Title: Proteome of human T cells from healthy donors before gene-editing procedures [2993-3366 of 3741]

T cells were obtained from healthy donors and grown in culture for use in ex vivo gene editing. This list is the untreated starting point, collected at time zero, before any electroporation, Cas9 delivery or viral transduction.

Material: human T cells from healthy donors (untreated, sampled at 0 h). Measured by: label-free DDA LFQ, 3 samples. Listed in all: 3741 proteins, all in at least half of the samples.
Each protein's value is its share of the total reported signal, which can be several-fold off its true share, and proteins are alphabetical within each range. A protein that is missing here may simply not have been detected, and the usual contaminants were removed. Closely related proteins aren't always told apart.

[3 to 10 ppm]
gene name	protein id	description
AAMP	Q13685	Angio-associated migratory cell protein
ABHD12	Q8N2K0	Lysophosphatidylserine lipase ABHD12
ABLIM1	O14639	Actin-binding LIM protein 1
ACAP2	Q15057	Arf-GAP with coiled-coil, ANK repeat and PH domain-containing protein 2
ACO1	P21399	Cytoplasmic aconitate hydratase
ACOT1/ACOT2/ACOT6	Q86TX2	Acyl-coenzyme A thioesterase 1
AFG2B	Q9BVQ7	ATPase family gene 2 protein homolog B
AKAP1	Q92667	A-kinase anchor protein 1, mitochondrial
AKAP13	Q12802	A-kinase anchor protein 13
AKAP8L	Q9ULX6	A-kinase anchor protein 8-like
ALDH3A2	P51648	Aldehyde dehydrogenase family 3 member A2
ALG1	Q9BT22	Chitobiosyldiphosphodolichol beta-mannosyltransferase
ALG3	Q92685	Dol-P-Man:Man(5)GlcNAc(2)-PP-Dol alpha-1,3-mannosyltransferase
ALG5	Q9Y673	Dolichyl-phosphate beta-glucosyltransferase
ALG6	Q9Y672	Dolichyl pyrophosphate Man9GlcNAc2 alpha-1,3-glucosyltransferase
ALG8	Q9BVK2	Dolichyl pyrophosphate Glc1Man9GlcNAc2 alpha-1,3-glucosyltransferase
ANAPC1	Q9H1A4	Anaphase-promoting complex subunit 1
AP1S1	P61966	AP-1 complex subunit sigma-1A
AP1S2	P56377	AP-1 complex subunit sigma-2
AP3M1	Q9Y2T2	AP-3 complex subunit mu-1
APBB1	O00213	Amyloid beta precursor protein binding family B member 1
ARFGAP3	Q9NP61	ADP-ribosylation factor GTPase-activating protein 3
ARFGEF1	Q9Y6D6	Brefeldin A-inhibited guanine nucleotide-exchange protein 1
ARHGAP17	Q68EM7	Rho GTPase-activating protein 17
ARHGEF7	Q14155	Rho guanine nucleotide exchange factor 7
ARIH1	Q9Y4X5	E3 ubiquitin-protein ligase ARIH1
ARL6IP6	Q8N6S5	ADP-ribosylation factor-like protein 6-interacting protein 6
ARMC1	Q9NVT9	Armadillo repeat-containing protein 1
ATM	Q13315	Serine-protein kinase ATM
ATP2B1	P20020	Plasma membrane calcium-transporting ATPase 1
ATP6AP1	Q15904	V-type proton ATPase subunit S1
BABAM2	Q9NXR7	BRISC and BRCA1-A complex member 2
BCL2	P10415	Apoptosis regulator Bcl-2
BHLHE40	O14503	Class E basic helix-loop-helix protein 40
BICD2	Q8TD16	Protein bicaudal D homolog 2
BOD1L1	Q8NFC6	Biorientation of chromosomes in cell division protein 1-like 1
BPNT1	O95861	3'(2'),5'-bisphosphate nucleotidase 1
BROX	Q5VW32	BRO1 domain-containing protein BROX
C11orf54	Q9H0W9	Ester hydrolase C11orf54
C16orf54	Q6UWD8	Transmembrane protein C16orf54
C17orf75	Q9HAS0	Protein Njmu-R1
C19orf25	Q9UFG5	UPF0449 protein C19orf25
C2CD5	Q86YS7	C2 domain-containing protein 5
C8orf33	Q9H7E9	UPF0488 protein C8orf33
CAMK1	Q14012	Calcium/calmodulin-dependent protein kinase type 1
CASP8	Q14790	Caspase-8
CBLL1	Q75N03	E3 ubiquitin-protein ligase Hakai
CBR3	O75828	Carbonyl reductase [NADPH] 3
CCDC22	O60826	Coiled-coil domain-containing protein 22
CCDC43	Q96MW1	Coiled-coil domain-containing protein 43
CCDC88B	A6NC98	Coiled-coil domain-containing protein 88B
CCNB1	P14635	G2/mitotic-specific cyclin-B1
CD58	P19256	Lymphocyte function-associated antigen 3
CD84	Q9UIB8	SLAM family member 5
CDC27	P30260	Cell division cycle protein 27 homolog
CDK12	Q9NYV4	Cyclin-dependent kinase 12
CERT1	Q9Y5P4	Ceramide transfer protein
CETN3	O15182	Centrin-3
CFAP298	P57076	Cilia- and flagella-associated protein 298
CHD3	Q12873	Chromodomain-helicase-DNA-binding protein 3
CIP2A	Q8TCG1	Protein CIP2A
CKS2	P33552	Cyclin-dependent kinases regulatory subunit 2
CLCC1	Q96S66	Chloride channel CLIC-like protein 1
CLPTM1L	Q96KA5	Lipid scramblase CLPTM1L
CNOT11	Q9UKZ1	CCR4-NOT transcription complex subunit 11
CNOT2	Q9NZN8	CCR4-NOT transcription complex subunit 2
CNOT6L	Q96LI5	CCR4-NOT transcription complex subunit 6-like
COA4	Q9NYJ1	Cytochrome c oxidase assembly factor 4 homolog, mitochondrial
COG4	Q9H9E3	Conserved oligomeric Golgi complex subunit 4
COX15	Q7KZN9	Heme A synthase COX15
COX20	Q5RI15	Cytochrome c oxidase assembly protein COX20, mitochondrial
COX7A2L	O14548	Cytochrome c oxidase subunit 7A2-like, mitochondrial
CPSF4	O95639	Cleavage and polyadenylation specificity factor subunit 4
CRIP2	P52943	Cysteine-rich protein 2
CTLA4	P16410	Cytotoxic T-lymphocyte protein 4
CTNNA1	P35221	Catenin alpha-1
CTSC	P53634	Dipeptidyl peptidase 1
CXCR4	P61073	C-X-C chemokine receptor type 4
CYP20A1	Q6UW02	Cytochrome P450 20A1
DDX31	Q9H8H2	ATP-dependent DNA helicase DDX31
DDX49	Q9Y6V7	Probable ATP-dependent RNA helicase DDX49
DERA	Q9Y315	Deoxyribose-phosphate aldolase
DHCR24	Q15392	Delta(24)-sterol reductase
DHPS	P49366	Deoxyhypusine synthase
DHRS3	O75911	Short-chain dehydrogenase/reductase 3
DHX33	Q9H6R0	ATP-dependent RNA helicase DHX33
DHX37	Q8IY37	Probable ATP-dependent RNA helicase DHX37
DHX8	Q14562	ATP-dependent RNA helicase DHX8
DIP2B	Q9P265	Disco-interacting protein 2 homolog B
DNAH5	Q8TE73	Dynein axonemal heavy chain 5
DNAJC13	O75165	DnaJ homolog subfamily C member 13
DNASE2	O00115	Deoxyribonuclease-2-alpha
DNMT3A	Q9Y6K1	DNA (cytosine-5)-methyltransferase 3A
DPP7	Q9UHL4	Dipeptidyl peptidase 2
DPP9	Q86TI2	Dipeptidyl peptidase 9
DRG2	P55039	Developmentally-regulated GTP-binding protein 2
DTX3L	Q8TDB6	E3 ubiquitin-protein ligase DTX3L
ELF1	P32519	ETS-related transcription factor Elf-1
ELP3	Q9H9T3	Elongator complex protein 3
ENPP4	Q9Y6X5	Bis(5'-adenosyl)-triphosphatase ENPP4
ERLEC1	Q96DZ1	Endoplasmic reticulum lectin 1
ERLIN1	O75477	Erlin-1
ETFDH	Q16134	Electron transfer flavoprotein-ubiquinone oxidoreductase, mitochondrial
EVI2B	P34910	Protein EVI2B
EXOC1	Q9NV70	Exocyst complex component 1
EXOC3	O60645	Exocyst complex component 3
FAHD1	Q6P587	Oxaloacetate tautomerase FAHD1, mitochondrial
FAHD2A/FAHD2B	Q96GK7	Oxaloacetate tautomerase FAHD2A, mitochondrial
FBXO7	Q9Y3I1	F-box only protein 7
FLI1	Q01543	Friend leukemia integration 1 transcription factor
FLYWCH2/FLYWCH1	Q96CP2	FLYWCH family member 2
FMR1	Q06787	Fragile X messenger ribonucleoprotein 1
FN3KRP	Q9HA64	Ketosamine-3-kinase
FNBP4	Q8N3X1	Formin-binding protein 4
FOXK1	P85037	Forkhead box protein K1
FOXP1	Q9H334	Forkhead box protein P1
FOXRED1	Q96CU9	FAD-dependent oxidoreductase domain-containing protein 1
FTH1	P02794	Ferritin heavy chain
GADD45GIP1	Q8TAE8	Large ribosomal subunit protein mL64
GCA	P28676	Grancalcin
GCC2	Q8IWJ2	GRIP and coiled-coil domain-containing protein 2
GCDH	Q92947	Glutaryl-CoA dehydrogenase, mitochondrial
GHDC	Q8N2G8	GH3 domain-containing protein
GIMAP7	Q8NHV1	GTPase IMAP family member 7
GLB1	P16278	Beta-galactosidase
GOLGA7	Q7Z5G4	Golgin subfamily A member 7
GON7	Q9BXV9	EKC/KEOPS complex subunit GON7
GOPC	Q9HD26	Golgi-associated PDZ and coiled-coil motif-containing protein
GPHN	Q9NQX3	Gephyrin
GRAMD1A	Q96CP6	Protein Aster-A
GRIPAP1	Q4V328	GRIP1-associated protein 1
GSKIP	Q9P0R6	GSK3B-interacting protein
GSN	P06396	Gelsolin
GTF3C4	Q9UKN8	General transcription factor 3C polypeptide 4
GTF3C5	Q9Y5Q8	General transcription factor 3C polypeptide 5
GUSB	P08236	Beta-glucuronidase
HARS2	P49590	Histidine--tRNA ligase, mitochondrial
HDAC6	Q9UBN7	Protein deacetylase HDAC6
HEATR3	Q7Z4Q2	HEAT repeat-containing protein 3
HLA-DPA1	P20036	HLA class II histocompatibility antigen, DP alpha 1 chain
HLA-DPB1	P04440	HLA class II histocompatibility antigen, DP beta 1 chain
HMCN1	Q96RW7	Hemicentin-1
HPF1	Q9NWY4	Histone PARylation factor 1
HSBP1	O75506	Heat shock factor-binding protein 1
IAH1	Q2TAA2	Isoamyl acetate-hydrolyzing esterase 1 homolog
ICAM2	P13598	Intercellular adhesion molecule 2
IGSF8	Q969P0	Immunoglobulin superfamily member 8
IL2RB	P14784	Interleukin-2 receptor subunit beta
IPO11	Q9UI26	Importin-11
IRGQ	Q8WZA9	Immunity-related GTPase family Q protein
ITGAM	P11215	Integrin alpha-M
ITGB7	P26010	Integrin beta-7
JAK3	P52333	Tyrosine-protein kinase JAK3
KAT7	O95251	Histone acetyltransferase KAT7
KDM2A	Q9Y2K7	Lysine-specific demethylase 2A
KDSR	Q06136	3-ketodihydrosphingosine reductase
KIFBP	Q96EK5	KIF-binding protein
KIN	O60870	DNA/RNA-binding protein KIN17
KMT2A	Q03164	Histone-lysine N-methyltransferase 2A
L2HGDH	Q9H9P8	L-2-hydroxyglutarate dehydrogenase, mitochondrial
LBH	Q53QV2	Protein LBH
LEF1	Q9UJU2	Lymphoid enhancer-binding factor 1
LGALS9/LGALS9C/LGALS9B	O00182	Galectin-9
LIMD2	Q9BT23	LIM domain-containing protein 2
LRCH3	Q96II8	DISP complex protein LRCH3
LRPAP1	P30533	Alpha-2-macroglobulin receptor-associated protein
LRWD1	Q9UFC0	Leucine-rich repeat and WD repeat-containing protein 1
LSG1	Q9H089	Large subunit GTPase 1 homolog
LSM14B	Q9BX40	Protein LSM14 homolog B
LTN1	O94822	E3 ubiquitin-protein ligase listerin
LUC7L	Q9NQ29	Putative RNA-binding protein Luc7-like 1
LYRM4	Q9HD34	LYR motif-containing protein 4
MAOA	P21397	Amine oxidase [flavin-containing] A
MAPK13	O15264	Mitogen-activated protein kinase 13
MAPK3	P27361	Mitogen-activated protein kinase 3
MBD1	Q9UIS9	Methyl-CpG-binding domain protein 1
MEAF6	Q9HAF1	Chromatin modification-related protein MEAF6
MECR	Q9BV79	Enoyl-[acyl-carrier-protein] reductase, mitochondrial
MEN1	O00255	Menin
METTL16	Q86W50	RNA N(6)-adenosine-methyltransferase METTL16
METTL3	Q86U44	N(6)-adenosine-methyltransferase catalytic subunit METTL3
MFN2	O95140	Mitofusin-2
MGAT1	P26572	Alpha-1,3-mannosyl-glycoprotein 2-beta-N-acetylglucosaminyltransferase
MGMT	P16455	Methylated-DNA--protein-cysteine methyltransferase
MIA3	Q5JRA6	Transport and Golgi organization protein 1 homolog
MIS12	Q9H081	Protein MIS12 homolog
MKRN2	Q9H000	E3 ubiquitin-protein ligase makorin-2
MMAB	Q96EY8	Corrinoid adenosyltransferase MMAB
MMGT1	Q8N4V1	ER membrane protein complex subunit 5
MORC3	Q14149	MORC family CW-type zinc finger protein 3
MPHOSPH8	Q99549	M-phase phosphoprotein 8
MRPL10	Q7Z7H8	Large ribosomal subunit protein uL10m
MRPL14	Q6P1L8	Large ribosomal subunit protein uL14m
MRPL17	Q9NRX2	Large ribosomal subunit protein bL17m
MRPL22	Q9NWU5	Large ribosomal subunit protein uL22m
MRPL23	Q16540	Large ribosomal subunit protein uL23m
MRPL24	Q96A35	Large ribosomal subunit protein uL24m
MRPL28	Q13084	Large ribosomal subunit protein bL28m
MRPL57	Q9BQC6	Large ribosomal subunit protein mL63
MRPS10	P82664	Small ribosomal subunit protein uS10m
MRPS15	P82914	Small ribosomal subunit protein uS15m
MSI2	Q96DH6	RNA-binding protein Musashi homolog 2
MSTO1	Q9BUK6	Protein misato homolog 1
MT-ND2	P03891	NADH-ubiquinone oxidoreductase chain 2
MTR	Q99707	Methionine synthase
MVD	P53602	Diphosphomevalonate decarboxylase
MX1	P20591	Interferon-induced GTP-binding protein Mx1
MYO1B	O43795	Unconventional myosin-Ib
NACC1	Q96RE7	Nucleus accumbens-associated protein 1
NADSYN1	Q6IA69	Glutamine-dependent NAD(+) synthetase
NAGA	P17050	Alpha-N-acetylgalactosaminidase
NAPRT	Q6XQN6	Nicotinate phosphoribosyltransferase
NBAS	A2RRP1	NBAS subunit of NRZ tethering complex
NCBP2	P52298	Nuclear cap-binding protein subunit 2
NCOR1	O75376	Nuclear receptor corepressor 1
NCS1	P62166	Neuronal calcium sensor 1
NDC80	O14777	Kinetochore protein NDC80 homolog
NDUFA7	O95182	NADH dehydrogenase [ubiquinone] 1 alpha subcomplex subunit 7
NEK7	Q8TDX7	Serine/threonine-protein kinase Nek7
NENF	Q9UMX5	Neudesin
NEPRO	Q6NW34	Nucleolus and neural progenitor protein
NFIL3	Q16649	Nuclear factor interleukin-3-regulated protein
NFU1	Q9UMS0	NFU1 iron-sulfur cluster scaffold homolog, mitochondrial
NFYB	P25208	Nuclear transcription factor Y subunit beta
NIBAN2	Q96TA1	Protein Niban 2
NIPSNAP3A	Q9UFN0	Protein NipSnap homolog 3A
NLN	Q9BYT8	Neurolysin, mitochondrial
NMI	Q13287	N-myc-interactor
NOL9	Q5SY16	Polynucleotide 5'-hydroxyl-kinase NOL9
NSA2	O95478	Ribosome biogenesis protein NSA2 homolog
NSD2	O96028	Histone-lysine N-methyltransferase NSD2
NSD3	Q9BZ95	Histone-lysine N-methyltransferase NSD3
NSMCE1	Q8WV22	Non-structural maintenance of chromosomes element 1 homolog
NSMCE3	Q96MG7	Non-structural maintenance of chromosomes element 3 homolog
NUDCD3	Q8IVD9	NudC domain-containing protein 3
NUDT2	P50583	Bis(5'-nucleosyl)-tetraphosphatase [asymmetrical]
NVL	O15381	Nuclear valosin-containing protein-like
OCIAD2	Q56VL3	OCIA domain-containing protein 2
OGFOD1	Q8N543	Prolyl 3-hydroxylase OGFOD1
ORC3	Q9UBD5	Origin recognition complex subunit 3
ORC4	O43929	Origin recognition complex subunit 4
OVCA2	Q8WZ82	Esterase OVCA2
PAAF1	Q9BRP4	Proteasomal ATPase-associated factor 1
PACS1	Q6VY07	Phosphofurin acidic cluster sorting protein 1
PAPOLA/PAPOLB	P51003	Poly(A) polymerase alpha
PAPSS1	O43252	Bifunctional 3'-phosphoadenosine 5'-phosphosulfate synthase 1
PARP14	Q460N5	Protein mono-ADP-ribosyltransferase PARP14
PARP9	Q8IXQ6	Protein mono-ADP-ribosyltransferase PARP9
PCF11	O94913	Pre-mRNA cleavage complex 2 protein Pcf11
PDE6A	P16499	Rod cGMP-specific 3',5'-cyclic phosphodiesterase subunit alpha
PDLIM2	Q96JY6	PDZ and LIM domain protein 2
PEX16	Q9Y5Y5	Peroxisomal membrane protein PEX16
PEX19	P40855	Peroxisomal biogenesis factor 19
PFKFB3	Q16875	6-phosphofructo-2-kinase/fructose-2,6-bisphosphatase 3
PHPT1	Q9NRX4	14 kDa phosphohistidine phosphatase
PIGK	Q92643	GPI-anchor transamidase
PITHD1	Q9GZP4	PITH domain-containing protein 1
PLOD3	O60568	Multifunctional procollagen lysine hydroxylase and glycosyltransferase LH3
PNPLA6	Q8IY17	Patatin-like phospholipase domain-containing protein 6
POLA2	Q14181	DNA polymerase alpha subunit B
POLR1B	Q9H9Y6	DNA-directed RNA polymerase I subunit RPA2
POU2F2	P09086	POU domain, class 2, transcription factor 2
PPIF	P30405	Peptidyl-prolyl cis-trans isomerase F, mitochondrial
PPIL2	Q13356	RING-type E3 ubiquitin-protein ligase PPIL2
PPIP5K2	O43314	Inositol hexakisphosphate and diphosphoinositol-pentakisphosphate kinase 2
PPM1A	P35813	Protein phosphatase 1A
PRIM2	P49643	DNA primase large subunit
PRKAB1	Q9Y478	5'-AMP-activated protein kinase subunit beta-1
PRORP	O15091	Mitochondrial ribonuclease P catalytic subunit
PTDSS1	P48651	Phosphatidylserine synthase 1
PTK2B	Q14289	Protein-tyrosine kinase 2-beta
PTPMT1	Q8WUK0	Phosphatidylglycerophosphatase and protein-tyrosine phosphatase 1
PTPRE	P23469	Receptor-type tyrosine-protein phosphatase epsilon
QRICH1	Q2TAL8	Transcriptional regulator QRICH1
RAB29	O14966	Ras-related protein Rab-7L1
RAMAC/RAMACL	Q9BTL3	RNA guanine-N7 methyltransferase activating subunit
RANGRF	Q9HD47	Ran guanine nucleotide release factor
RBM5	P52756	RNA-binding protein 5
RBM7	Q9Y580	RNA-binding protein 7
REPS1	Q96D71	RalBP1-associated Eps domain-containing protein 1
RETREG2	Q8NC44	Reticulophagy regulator 2
RFT1	Q96AA3	Man(5)GlcNAc(2)-PP-dolichol translocation protein RFT1
RHOF	Q9HBH0	Rho-related GTP-binding protein RhoF
RIOX1	Q9H6W3	Ribosomal oxygenase 1
RNF114	Q9Y508	E3 ubiquitin-protein ligase RNF114
RNF20	Q5VTR2	E3 ubiquitin-protein ligase BRE1A
RPS19BP1	Q86WX3	Active regulator of SIRT1
RPS6KA5	O75582	Ribosomal protein S6 kinase alpha-5
RRP36	Q96EU6	Ribosomal RNA processing protein 36 homolog
RSRC2	Q7L4I2	Arginine/serine-rich coiled-coil protein 2
RUSF1	Q96GQ5	RUS family member 1
RWDD1	Q9H446	RWD domain-containing protein 1
RYBP	Q8N488	RING1 and YY1-binding protein
SAMD1	Q6SPF0	Sterile alpha motif domain-containing protein 1
SAMD9	Q5K651	Sterile alpha motif domain-containing protein 9
SBNO1/SBNO2	A3KN83	Protein strawberry notch homolog 1
SCLY	Q96I15	Selenocysteine lyase
SELL	P14151	L-selectin
SEPTIN8	Q92599	Septin-8
SFSWAP	Q12872	Splicing factor, suppressor of white-apricot homolog
SHPK	Q9UHJ6	Sedoheptulokinase
SLC25A13	Q9UJS0	Electrogenic aspartate/glutamate antiporter SLC25A13, mitochondrial
SLC25A19	Q9HC21	Mitochondrial thiamine pyrophosphate carrier
SLC25A32	Q9H2D1	Solute carrier family 25 member 32
SLC35B2	Q8TB61	Adenosine 3'-phospho 5'-phosphosulfate transporter 1
SLC38A1	Q9H2H9	Sodium-coupled neutral amino acid symporter 1
SLC39A14	Q15043	Metal cation symporter ZIP14
SMAD2/SMAD3/SMAD9	Q15796	Mothers against decapentaplegic homolog 2
SMC5	Q8IY18	Structural maintenance of chromosomes protein 5
SNAP29	O95721	Synaptosomal-associated protein 29
SPART	Q8N0X7	Spartin
SPEN	Q96T58	Msx2-interacting protein
SPOCK2	Q92563	Testican-2
SQLE	Q14534	Squalene monooxygenase
SSU72	Q9NP77	RNA polymerase II subunit A C-terminal domain phosphatase SSU72
STX11	O75558	Syntaxin-11
STX17	P56962	Syntaxin-17
STX5	Q13190	Syntaxin-5
STXBP1	P61764	Syntaxin-binding protein 1
SYAP1	Q96A49	Synapse-associated protein 1
SYF2	O95926	Pre-mRNA-splicing factor SYF2
SYNJ2BP	P57105	Synaptojanin-2-binding protein
TACO1	Q9BSH4	Translational activator of cytochrome c oxidase 1
TAMM41	Q96BW9	Phosphatidate cytidylyltransferase, mitochondrial
TASOR	Q9UK61	Protein TASOR
TFB1M	Q8WVM0	Dimethyladenosine transferase 1, mitochondrial
TFB2M	Q9H5Q4	Dimethyladenosine transferase 2, mitochondrial
TFIP11	Q9UBB9	Tuftelin-interacting protein 11
THEMIS	Q8N1K5	Protein THEMIS
THOC5	Q13769	THO complex subunit 5
TIMM17B	O60830	Mitochondrial import inner membrane translocase subunit Tim17-B
TIMM23B/TIMM23	Q5SRD1	Mitochondrial import inner membrane translocase subunit Tim23B
TIMM29	Q9BSF4	Mitochondrial import inner membrane translocase subunit Tim29
TOPBP1	Q92547	DNA topoisomerase 2-binding protein 1
TP53RK	Q96S44	EKC/KEOPS complex subunit TP53RK
TRAFD1	O14545	TRAF-type zinc finger domain-containing protein 1
TRMT1	Q9NXH9	tRNA (guanine(26)-N(2))-dimethyltransferase
TRMT1L	Q7Z2T5	tRNA (guanine(27)-N(2))-dimethyltransferase
TRMT2A	Q8IZ69	tRNA (uracil-5-)-methyltransferase homolog A
TRMT6	Q9UJA5	tRNA (adenine(58)-N(1))-methyltransferase non-catalytic subunit TRM6
TRPV2	Q9Y5S1	Transient receptor potential cation channel subfamily V member 2
TRRAP	Q9Y4A5	Transformation/transcription domain-associated protein
TRUB1	Q8WWH5	Pseudouridylate synthase TRUB1
TSPAN14	Q8NG11	Tetraspanin-14
TSSC4	Q9Y5U2	U5 small nuclear ribonucleoprotein TSSC4
TTC19	Q6DKK2	Tetratricopeptide repeat protein 19, mitochondrial
TTC4	O95801	Tetratricopeptide repeat protein 4
TUBGCP2	Q9BSJ2	Gamma-tubulin complex component 2
TXNDC9	O14530	Thioredoxin domain-containing protein 9
UBE2G1	P62253	Ubiquitin-conjugating enzyme E2 G1
UBE2S	Q16763	Ubiquitin-conjugating enzyme E2 S
UFSP2	Q9NUQ7	Ufm1-specific protease 2
UQCC2	Q9BRT2	Ubiquinol-cytochrome c reductase complex assembly factor 2
USP16	Q9Y5T5	Ubiquitin carboxyl-terminal hydrolase 16
USP3	Q9Y6I4	Ubiquitin carboxyl-terminal hydrolase 3
USP48	Q86UV5	Ubiquitin carboxyl-terminal hydrolase 48
UTP11	Q9Y3A2	Probable U3 small nucleolar RNA-associated protein 11
VARS2	B7ZL25	Valine--tRNA ligase, mitochondrial
VCPIP1	Q96JH7	Deubiquitinating protein VCPIP1
VEZF1	Q14119	Vascular endothelial zinc finger 1
VIRMA	Q69YN4	Protein virilizer homolog
VPS33B	Q9H267	Vacuolar protein sorting-associated protein 33B
VPS45	Q9NRW7	Vacuolar protein sorting-associated protein 45
WAC	Q9BTA9	WW domain-containing adapter protein with coiled-coil
WASHC3	Q9Y3C0	WASH complex subunit 3
WDR11	Q9BZH6	WD repeat-containing protein 11
WDR44	Q5JSH3	WD repeat-containing protein 44
WRNIP1	Q96S55	ATPase WRNIP1
YIF1B	Q5BJH7	Protein YIF1B
YIPF4	Q9BSR8	Protein YIPF4
YPEL5	P62699	Protein yippee-like 5
ZBTB7A	O95365	Zinc finger and BTB domain-containing protein 7A
ZC3HC1	Q86WB0	Zinc finger C3HC-type protein 1
ZFAND1	Q8TCF1	AN1-type zinc finger protein 1